PA1288 Probable outer membrane protein, Pseudomonas aeruginosa

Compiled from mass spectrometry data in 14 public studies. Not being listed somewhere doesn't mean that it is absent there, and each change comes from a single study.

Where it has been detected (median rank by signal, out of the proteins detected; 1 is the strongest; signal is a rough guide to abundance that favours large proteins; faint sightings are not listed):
intracellular in epithelial cells (Pseudomonas aeruginosa with Homo sapiens)  #170 of 4200 (1 study)
cultured cells  #320 of 2800 (9 studies, middle half 230 to 440)
cultured cells (Pseudomonas aeruginosa with Pseudomonas phage WCHPA-P1)  #740 of 3400 (1 study)
cultured cells (Pseudomonas aeruginosa with Pseudomonas phage phiKZ)  #1400 of 3000 (2 studies, 1200 to 1500)

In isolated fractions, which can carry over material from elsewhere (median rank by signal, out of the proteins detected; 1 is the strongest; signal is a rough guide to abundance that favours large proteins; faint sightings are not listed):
cultured cells, extracellular vesicles  #120 of 1500 (2 studies, 83 to 150)
cultured cells, membranes  #110 of 430 (1 study)

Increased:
Pseudomonas aeruginosa clinical isolate LESB58 grown in cation-adjusted Mueller-Hinton broth; carbenicillin (4 h) vs untreated 4 h control: 1.6x (n=4)

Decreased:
Pseudomonas aeruginosa cultured in LB medium to early stationary phase; oxaborole-resistant mutant 11 vs wild type: 1.6x (n=4)

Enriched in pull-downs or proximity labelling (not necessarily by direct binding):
probe-labelled, biotin-enriched proteins from Pseudomonas aeruginosa PAO1 cells; heme probe IW02 vs DMSO: 2.1x (n=4)